Title: Met-Ser

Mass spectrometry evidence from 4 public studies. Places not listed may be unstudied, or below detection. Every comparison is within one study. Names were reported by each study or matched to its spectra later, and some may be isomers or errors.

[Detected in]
• jejunum lumen (Homo sapiens) | 1 study
• intestinal lumen (Homo sapiens) | 1 study
• stool (Homo sapiens) | 1 study
• cecal contents (Mus musculus) | 1 study
• cecal contents (Mus musculus with Eggerthella lenta) | 1 study
• large intestine contents (Mus musculus) | 1 study
• large intestine contents (Mus musculus with Eggerthella lenta) | 1 study
• small intestine contents (Mus musculus) | 1 study
• small intestine contents (Mus musculus with Eggerthella lenta) | 1 study
• cultured cells (Trypanosoma brucei brucei) | 1 study